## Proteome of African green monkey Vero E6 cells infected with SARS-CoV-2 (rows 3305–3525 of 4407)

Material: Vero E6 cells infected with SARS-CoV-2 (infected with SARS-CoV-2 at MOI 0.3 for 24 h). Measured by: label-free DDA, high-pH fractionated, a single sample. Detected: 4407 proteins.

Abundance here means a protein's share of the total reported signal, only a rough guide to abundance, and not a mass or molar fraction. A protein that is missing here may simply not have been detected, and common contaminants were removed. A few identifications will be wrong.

Rank,Gene,Protein id,Description,Abundance (ppm)
3305,CRYZL1,A0A0D9RBY8,Crystallin zeta like 1,7.6
3306,NKRF,A0A0D9S0H2,NFKB repressing factor,7.6
3307,NUP160,A0A0D9R0L3,Nucleoporin 160,7.6
3308,FADS1,A0A0D9R2B8,Fatty acid desaturase 1,7.6
3309,RBM5,A0A0D9RPI8,RNA binding motif protein 5,7.6
3310,PTPRA,A0A0D9RLM0,Protein tyrosine phosphatase receptor type A,7.6
3311,A0A0D9REZ6,A0A0D9REZ6,glutathione transferase,7.6
3312,IDUA,A0A0D9RSH1,Iduronidase alpha-L-,7.5
3313,NFIB,A0A0D9R9X0,Nuclear factor 1,7.5
3314,BCL7C,A0A0D9R0I7,BAF chromatin remodeling complex subunit BCL7C,7.5
3315,NME6,A0A0D9RTP2,Nucleoside diphosphate kinase,7.5
3316,STAM,A0A0D9RJN0,Signal transducing adaptor molecule,7.5
3317,PIGK,A0A0D9S6Y3,GPI-anchor transamidase,7.5
3318,CHD8,A0A0D9RVB3,Chromodomain-helicase-DNA-binding protein 8,7.5
3319,MVB12A,A0A0D9QZX0,Multivesicular body subunit 12A,7.5
3320,LDAH,A0A0D9R6Z7,Lipid droplet associated hydrolase,7.5
3321,ACOT11,A0A0D9S771,Acyl-CoA thioesterase 11,7.5
3322,TRAPPC12,A0A0D9R3N2,Trafficking protein particle complex 12,7.5
3323,MTHFS,A0A0D9RRA7,5-formyltetrahydrofolate cyclo-ligase,7.5
3324,NFIC,A0A0D9RFL1,Nuclear factor 1,7.4
3325,CHD2,A0A0D9RWR2,Chromodomain helicase DNA binding protein 2,7.4
3326,MRS2,A0A0D9R5U1,Magnesium transporter,7.4
3327,MGLL,A0A0D9R880,Monoglyceride lipase,7.4
3328,MKRN2,A0A0D9RBL2,Makorin ring finger protein 2,7.4
3329,CYB5R1,A0A0D9RP34,NADH-cytochrome b5 reductase,7.4
3330,A0A0D9RN27,A0A0D9RN27,Aldo_ket_red domain-containing protein,7.4
3331,RAB11FIP1,A0A0D9RSM6,RAB11 family interacting protein 1,7.4
3332,COA1,A0A0D9RSD3,Cytochrome c oxidase assembly factor 1 homolog,7.4
3333,DHRS11,A0A0D9R161,Dehydrogenase/reductase 11,7.4
3334,MIOX,A0A0D9QXU3,Myo-inositol oxygenase,7.4
3335,UFL1,A0A0D9RPQ9,UFM1 specific ligase 1,7.4
3336,SCAF1,A0A0D9S3X4,SR-related CTD associated factor 1,7.4
3337,RBPMS,A0A0D9RTH8,"RNA binding protein, mRNA processing factor",7.4
3338,PRKAA2,A0A0D9S759,Non-specific serine/threonine protein kinase,7.3
3339,COQ4,A0A0D9RNS5,"Ubiquinone biosynthesis protein COQ4 homolog, mitochondrial",7.3
3340,GMFG,A0A0D9QV52,Glia maturation factor,7.3
3341,A0A0D9SDK2,A0A0D9SDK2,Nefa_Nip30_N domain-containing protein,7.3
3342,PTPN12,A0A0D9RHB6,Tyrosine-protein phosphatase non-receptor type 12,7.3
3343,CDK7,A0A0D9RTG8,Cyclin dependent kinase 7,7.3
3344,HMOX1,A0A0D9R769,Heme oxygenase 1,7.3
3345,LCMT1,A0A0D9R2D1,Leucine carboxyl methyltransferase 1,7.3
3346,APP,A0A0D9R9L3,Amyloid beta precursor protein,7.3
3347,DHX40,A0A0D9R0M7,DEAH-box helicase 40,7.3
3348,ARHGEF7,A0A0D9RY05,Rho guanine nucleotide exchange factor 7,7.2
3349,COX20,A0A0D9RA41,Cytochrome c oxidase assembly factor COX20,7.2
3350,SMARCAL1,A0A0D9R9M4,"SWI/SNF related, matrix associated, actin dependent regulator of chromatin, subfamily a like 1",7.2
3351,A0A0D9RX77,A0A0D9RX77,Phosducin domain-containing protein,7.2
3352,IRF2BP1,A0A0D9SE35,Interferon regulatory factor 2 binding protein 1,7.2
3353,ZNF280C,A0A0D9R6L3,Zinc finger protein 280C,7.2
3354,A0A0D9R2X9,A0A0D9R2X9,"ArfGAP with GTPase domain, ankyrin repeat and PH domain 3",7.2
3355,TERF2IP,A0A0D9QUI5,TERF2 interacting protein,7.2
3356,MRPS6,A0A0D9RC38,Mitochondrial ribosomal protein S6,7.1
3357,SYNGR1,A0A0D9R211,Synaptogyrin,7.1
3358,NCAPD3,A0A0D9S4X0,Condensin-2 complex subunit D3,7.1
3359,BRD4,A0A0D9R1C4,Bromodomain containing 4,7.1
3360,PIK3R1,A0A0D9RTM6,Phosphoinositide-3-kinase regulatory subunit 1,7.1
3361,SVIL,A0A0D9RGZ2,Supervillin isoform 1,7.1
3362,A0A0D9SC18,A0A0D9SC18,SURF6 domain-containing protein,7.1
3363,NBAS,A0A0D9R5C0,Neuroblastoma amplified sequence,7.1
3364,RAP2B,A0A0D9SC27,"RAP2B, member of RAS oncogene family",7.1
3365,KAT8,A0A0D9R0A4,Histone acetyltransferase,7.1
3366,RABGAP1,A0A0D9RLV2,RAB GTPase activating protein 1,7.1
3367,OSBPL10,A0A0D9RB83,Oxysterol-binding protein,7
3368,A0A0D9RPI5,A0A0D9RPI5,C3H1-type domain-containing protein,7
3369,ZC3H13,A0A0D9RYU7,Zinc finger CCCH-type containing 13,7
3370,LRCH3,A0A0D9R7X5,Leucine rich repeats and calponin homology domain containing 3,7
3371,TMEM30A,A0A0D9RPT0,Cell cycle control protein,7
3372,NDRG2,A0A0D9RVQ1,NDRG family member 2,7
3373,DENR,A0A0D9S500,Density-regulated protein,7
3374,A0A0D9SE11,A0A0D9SE11,Ferritin,7
3375,MRPS12,A0A0D9QVA6,MRPS12 protein,7
3376,A0A0D9SC47,A0A0D9SC47,Calponin,7
3377,CHMP4C,A0A0D9RLB1,Charged multivesicular body protein 4C,7
3378,FAM3A,A0A0D9R336,Family with sequence similarity 3 member A,7
3379,ARHGEF40,A0A0D9RVM7,Rho guanine nucleotide exchange factor 40,7
3380,SLC25A4,A0A0D9S2H0,Solute carrier family 25 member 4,7
3381,MLST8,A0A0D9REQ8,"MTOR associated protein, LST8 homolog",7
3382,EIPR1,A0A0D9R3M7,EARP complex and GARP complex interacting protein 1,7
3383,UBE2R2,A0A0D9RC99,Ubiquitin conjugating enzyme E2 R2,6.9
3384,MEA1,A0A0D9RGI8,Male-enhanced antigen 1,6.9
3385,STBD1,A0A0D9QX76,Starch binding domain 1,6.9
3386,PIK3C3,A0A0D9RZC3,Phosphatidylinositol 3-kinase catalytic subunit type 3,6.9
3387,DHX57,A0A0D9RIR6,DExH-box helicase 57,6.9
3388,MAP2,A0A0D9RC76,Microtubule-associated protein,6.9
3389,GTF3C2,A0A0D9RBK8,General transcription factor IIIC subunit 2,6.9
3390,LAS1L,A0A0D9RHQ4,"LAS1 like, ribosome biogenesis factor",6.9
3391,GNL2,A0A0D9S7R4,Nucleolar GTP-binding protein 2,6.9
3392,HYI,A0A0D9S7J1,Putative hydroxypyruvate isomerase,6.9
3393,A0A0D9RKP3,A0A0D9RKP3,UBIQUITIN_CONJUGAT_2 domain-containing protein,6.9
3394,AJUBA,A0A0D9RUA4,Ajuba LIM protein,6.8
3395,FOXP1,A0A0D9RGN9,Fork-head domain-containing protein,6.8
3396,KHK,A0A0D9RB10,Ketohexokinase,6.8
3397,IKBKG,A0A0D9R324,Inhibitor of nuclear factor kappa B kinase regulatory subunit gamma,6.8
3398,DTX3L,A0A0D9R4Y2,Deltex E3 ubiquitin ligase 3L,6.8
3399,RABEP2,A0A0D9R1Z4,"Rabaptin, RAB GTPase binding effector protein 2",6.8
3400,CCDC115,A0A0D9RWI2,Coiled-coil domain containing 115,6.8
3401,DAG1,A0A0D9RR47,Dystroglycan 1,6.8
3402,DDX31,A0A0D9RR20,RNA helicase,6.8
3403,RBM12B,A0A0D9SB57,RNA binding motif protein 12B,6.8
3404,RANBP9,A0A0D9R5C3,RAN binding protein 9,6.8
3405,CTTNBP2NL,A0A0D9S6F0,CTTNBP2 N-terminal like,6.8
3406,MTIF2,A0A0D9RNV0,Mitochondrial translational initiation factor 2,6.8
3407,COG5,A0A0D9RG46,Component of oligomeric golgi complex 5,6.8
3408,EIF4E2,A0A0D9R2B7,Eukaryotic translation initiation factor 4E family member 2,6.8
3409,DOHH,A0A0D9RFJ5,Deoxyhypusine hydroxylase,6.7
3410,BNIP1,A0A0D9RB11,BCL2 interacting protein 1,6.7
3411,COG4,A0A0D9QWI4,Component of oligomeric golgi complex 4,6.7
3412,MRPL48,A0A0D9QVM9,Mitochondrial ribosomal protein L48,6.7
3413,MFN2,A0A0D9S8L1,Mitofusin 2,6.7
3414,PIK3C2A,A0A0D9QXK4,Phosphatidylinositol-4-phosphate 3-kinase catalytic subunit type 2 alpha,6.7
3415,CXADR,A0A0D9R932,CXADR Ig-like cell adhesion molecule,6.7
3416,NUP62,A0A0D9SE53,Nucleoporin 62,6.7
3417,PDHX,A0A0D9QZF2,Dihydrolipoamide acetyltransferase component of pyruvate dehydrogenase complex,6.7
3418,GRWD1,A0A0D9S2W1,Glutamate rich WD repeat containing 1,6.7
3419,TSEN34,A0A0D9S5K0,tRNA-splicing endonuclease subunit Sen34,6.6
3420,CC2D1A,A0A0D9R259,Coiled-coil and C2 domain containing 1A,6.6
3421,CLCC1,A0A0D9S6K3,Chloride channel CLIC-like protein 1,6.6
3422,PBDC1,A0A0D9REK7,Polysaccharide biosynthesis domain containing 1,6.6
3423,ARMC8,A0A0D9RF22,Armadillo repeat containing 8,6.6
3424,EIF4ENIF1,A0A0D9R8L2,Eukaryotic translation initiation factor 4E nuclear import factor 1,6.6
3425,UTP11,A0A0D9S7Q2,U3 small nucleolar RNA-associated protein 11,6.6
3426,BPTF,A0A0D9QW07,Bromodomain PHD finger transcription factor,6.6
3427,PPP1R14C,A0A0D9RPN8,Protein phosphatase 1 regulatory inhibitor subunit 14C,6.6
3428,PHYKPL,A0A0D9R8D4,5-phosphohydroxy-L-lysine phospho-lyase,6.6
3429,NKIRAS2,A0A0D9S282,NFKB inhibitor interacting Ras like 2,6.6
3430,PRKCD,A0A0D9RKU2,Protein kinase C delta type,6.6
3431,GNPAT,A0A0D9RD61,Dihydroxyacetone phosphate acyltransferase,6.5
3432,GOLIM4,A0A0D9RJB0,Golgi integral membrane protein 4,6.5
3433,SETD2,A0A0D9RUB5,"SET domain containing 2, histone lysine methyltransferase",6.5
3434,LIMD1,A0A0D9RUV2,LIM domains containing 1,6.5
3435,A0A0D9R5P2,A0A0D9R5P2,Large ribosomal subunit protein mL49,6.5
3436,TMEM63B,A0A0D9RIH6,Transmembrane protein 63B,6.5
3437,FYCO1,A0A0D9RUN4,FYVE and coiled-coil domain containing 1,6.5
3438,SPG21,A0A0D9RJN8,"SPG21 abhydrolase domain containing, maspardin",6.5
3439,PRPF38B,A0A0D9S6K8,Pre-mRNA processing factor 38B,6.5
3440,PUSL1,A0A0D9S8Y7,Pseudouridine synthase like 1,6.5
3441,CYP51A1,A0A0D9RJE4,Cytochrome P450 family 51 subfamily A member 1,6.4
3442,DCAF8,A0A0D9S3P9,DDB1 and CUL4 associated factor 8,6.4
3443,ZNF598,A0A0D9RFC1,Zinc finger protein 598,6.4
3444,MPP1,A0A0D9R2Z9,Membrane palmitoylated protein 1,6.4
3445,PLIN4,A0A0D9RDR6,Perilipin 4,6.4
3446,LAMA4,A0A0D9RSY8,Laminin subunit alpha 4,6.4
3447,SBNO1,A0A0D9S532,Strawberry notch homolog 1,6.4
3448,BICD2,A0A0D9R4A5,BICD cargo adaptor 2,6.4
3449,METTL1,A0A0D9QX55,tRNA (guanine-N(7)-)-methyltransferase,6.4
3450,EMC10,A0A0D9S4U6,ER membrane protein complex subunit 10,6.4
3451,EXOC6B,A0A0D9RS13,Exocyst complex component,6.4
3452,RHOT1,A0A0D9R280,Mitochondrial Rho GTPase,6.4
3453,CDK9,A0A0D9RMW9,Cyclin dependent kinase 9,6.4
3454,VPS52,A0A0D9RB18,VPS52 subunit of GARP complex,6.4
3455,MLH1,A0A0D9RNU4,MutL homolog 1,6.4
3456,A0A0D9RHG5,A0A0D9RHG5,Family with sequence similarity 98 member A,6.3
3457,RPTOR,A0A0D9S4E2,Regulatory associated protein of MTOR complex 1,6.3
3458,CHMP7,A0A0D9RUP0,Charged multivesicular body protein 7,6.3
3459,KATNB1,A0A0D9QXT4,Katanin p80 WD40 repeat-containing subunit B1,6.3
3460,FAM114A2,A0A0D9REL7,Family with sequence similarity 114 member A2,6.3
3461,A0A0D9SE02,A0A0D9SE02,Thymosin beta,6.3
3462,LGALS2,A0A0D9R4T6,Galectin,6.3
3463,EXOSC7,A0A0D9RUX7,Exosome component 7,6.3
3464,SLC25A35,A0A0D9RDK7,Solute carrier family 25 member 35,6.3
3465,IDI1,A0A0D9RNM0,Isopentenyl-diphosphate delta isomerase 1,6.3
3466,COQ8B,A0A0D9QUJ9,Coenzyme Q8B,6.3
3467,UBE2L6,A0A0D9R0Z7,Ubiquitin conjugating enzyme E2 L6,6.3
3468,RPS6KB1,A0A0D9R0Q9,Ribosomal protein S6 kinase,6.3
3469,MTO1,A0A0D9RNI4,Mitochondrial tRNA translation optimization 1,6.3
3470,ZNF593,A0A0D9S854,Zinc finger protein 593,6.3
3471,STX8,A0A0D9RD83,Syntaxin 8,6.3
3472,PPP6R3,A0A0D9R9G9,Protein phosphatase 6 regulatory subunit 3,6.3
3473,OSBPL9,A0A0D9S7A9,Oxysterol-binding protein,6.3
3474,SETD1A,A0A0D9R0E6,"SET domain containing 1A, histone lysine methyltransferase",6.2
3475,SMG6,A0A0D9RMW4,SMG6 nonsense mediated mRNA decay factor,6.2
3476,NDUFAF6,A0A0D9RJA1,NADH:ubiquinone oxidoreductase complex assembly factor 6,6.2
3477,MOB4,A0A0D9RG81,"MOB family member 4, phocein",6.2
3478,ARL6IP6,A0A0D9RTX4,ADP ribosylation factor like GTPase 6 interacting protein 6,6.2
3479,GMPPA,A0A0D9R6J4,GDP-mannose pyrophosphorylase A,6.2
3480,POLR2G,A0A0D9R314,RNA polymerase II subunit G,6.2
3481,UTP25,A0A0D9RRX4,UTP25 small subunit processor component,6.2
3482,A0A0D9S5Z0,A0A0D9S5Z0,Protein phosphatase 6 regulatory subunit 1,6.2
3483,NRM,A0A0D9R7D6,Nurim,6.2
3484,CUL4B,A0A0D9S0F8,Cullin 4B,6.2
3485,MAPKAP1,A0A0D9RMG8,MAPK associated protein 1,6.2
3486,MED19,A0A0D9R113,Mediator of RNA polymerase II transcription subunit 19,6.2
3487,RTKN,A0A0D9RST4,Rhotekin,6.1
3488,TTC37,A0A0D9RPU6,Tetratricopeptide repeat domain 37,6.1
3489,ALAD,A0A0D9RJ67,Delta-aminolevulinic acid dehydratase,6.1
3490,TPM4,A0A0D9R0F7,Tropomyosin 4,6.1
3491,TRMT61A,A0A0D9RCF8,tRNA (adenine(58)-N(1))-methyltransferase catalytic subunit TRMT61A,6.1
3492,CANT1,A0A0D9S489,Calcium activated nucleotidase 1,6.1
3493,GOLPH3L,A0A0D9RZN4,Golgi phosphoprotein 3 like,6.1
3494,COQ8A,A0A0D9RV04,Coenzyme Q8A,6.1
3495,EXD2,A0A0D9RKX1,Exonuclease 3-5 domain containing 2,6
3496,DOCK5,A0A0D9RUB2,Dedicator of cytokinesis 5,6
3497,PARP12,A0A0D9R7E8,Poly(ADP-ribose) polymerase family member 12,6
3498,RBM6,A0A0D9RPK5,RNA binding motif protein 6,6
3499,ARSA,A0A0D9QXL9,Arylsulfatase A,6
3500,CBFB,A0A0D9QUQ5,Core-binding factor subunit beta,6
3501,EIF2B1,A0A0D9S538,Eukaryotic translation initiation factor 2B subunit alpha,6
3502,TMEM87A,A0A0D9R841,Transmembrane protein 87A,6
3503,DCTD,A0A0D9S2B4,dCMP deaminase,6
3504,PRKRIP1,A0A0D9RZP9,PRKR interacting protein 1,6
3505,XPR1,A0A0D9RIZ8,Xenotropic and polytropic retrovirus receptor 1,5.9
3506,PCID2,A0A0D9RXY5,PCI domain containing 2,5.9
3507,BID,A0A0D9RP74,BH3-interacting domain death agonist,5.9
3508,RPS6KA4,A0A0D9R4E4,Ribosomal protein S6 kinase,5.9
3509,DNAJC1,A0A0D9RJ79,DnaJ heat shock protein family (Hsp40) member C1,5.9
3510,TRMT2A,A0A0D9RHV3,tRNA methyltransferase 2 homolog A,5.9
3511,TACC2,A0A0D9QX68,Transforming acidic coiled-coil containing protein 2,5.9
3512,ULK3,A0A0D9RPB2,Unc-51 like kinase 3,5.9
3513,RBM34,A0A0D9RCH5,RNA binding motif protein 34,5.9
3514,ANK2,A0A0D9QUX9,Ankyrin 2,5.9
3515,XPOT,A0A0D9QWP5,Exportin-T,5.9
3516,A0A0D9S219,A0A0D9S219,Microtubule associated protein 1 light chain 3 beta,5.9
3517,MTRR,A0A0D9RXM6,5-methyltetrahydrofolate-homocysteine methyltransferase reductase,5.9
3518,EHBP1,A0A0D9RQ98,EH domain binding protein 1,5.9
3519,HECTD3,A0A0D9S7G6,HECT domain E3 ubiquitin protein ligase 3,5.9
3520,TRAM1,A0A0D9RMZ5,Translocating chain-associated membrane protein,5.9
3521,PLEKHG3,A0A0D9RMP6,Pleckstrin homology and RhoGEF domain containing G3,5.9
3522,EIF2D,A0A0D9RR06,Eukaryotic translation initiation factor 2D,5.9
3523,SNRNP27,A0A0D9RRH4,Small nuclear ribonucleoprotein U4/U6.U5 subunit 27,5.8
3524,HINT3,A0A0D9RUV4,Histidine triad nucleotide binding protein 3,5.8
3525,CYS1,A0A0D9R4A4,Cystin 1,5.8